**Equus caballus NADH dehydrogenase [ubiquinone] iron-sulfur protein 3, mitochondrial (NDUFS3)**

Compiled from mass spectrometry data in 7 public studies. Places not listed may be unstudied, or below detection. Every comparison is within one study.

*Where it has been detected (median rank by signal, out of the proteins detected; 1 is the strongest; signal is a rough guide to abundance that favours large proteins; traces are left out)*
  right ventricle | no. 81 of 4600 (1 study)
  left atrium | no. 94 of 3100 (3 studies, 68 to 330)
  left ventricle | no. 180 of 3600 (2 studies, 74 to 280)
  right atrium | no. 210 of 3900 (2 studies, 93 to 340)
  sperm | no. 110 of 180 (1 study)
  myofibroblasts | no. 880 of 3200 (1 study)
  common digital extensor tendon | no. 1100 of 3800 (1 study)
  deep digital flexor tendon | no. 1200 of 3900 (1 study)
  superficial digital flexor tendon | no. 1300 of 4600 (1 study)
  endometrium | no. 1300 of 2000 (1 study)